Arginyl-proline

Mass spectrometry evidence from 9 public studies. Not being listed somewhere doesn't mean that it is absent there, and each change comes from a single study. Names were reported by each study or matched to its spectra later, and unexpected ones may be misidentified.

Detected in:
A549 cells (Homo sapiens)	2 studies
cultured cells (Eggerthella lenta)	1 study
cultured cells (Fusobacterium nucleatum)	1 study
jejunum lumen (Homo sapiens)	1 study
feces (Homo sapiens)	1 study
intestinal lumen (Homo sapiens)	1 study
stool (Homo sapiens)	1 study
A549 cells (Homo sapiens with Rickettsia parkeri)	1 study
blood plasma (Mus musculus)	1 study
cecal contents (Mus musculus)	1 study
cecal contents (Mus musculus with Eggerthella lenta)	1 study
large intestine contents (Mus musculus)	1 study
large intestine contents (Mus musculus with Eggerthella lenta)	1 study
small intestine contents (Mus musculus)	1 study
small intestine contents (Mus musculus with Eggerthella lenta)	1 study
cultured cells (Veillonella parvula)	1 study
feces (microbial community with Homo sapiens)	1 study

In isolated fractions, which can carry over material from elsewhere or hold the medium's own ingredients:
cultured cells, culture medium (Veillonella parvula)	1 study

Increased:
feces of infants and young children | age 2 months vs birth | 1.5-fold (n=40)

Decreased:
anaerobic liquid cultures of Eggerthella lenta (cells and medium) | 48 h vs 6 h of growth in Gifu-R medium | 2.5-fold (n=3)
anaerobic liquid cultures of Fusobacterium nucleatum (cells and medium) | 48 h vs 6 h of growth in Gifu medium | 3.1-fold (n=3)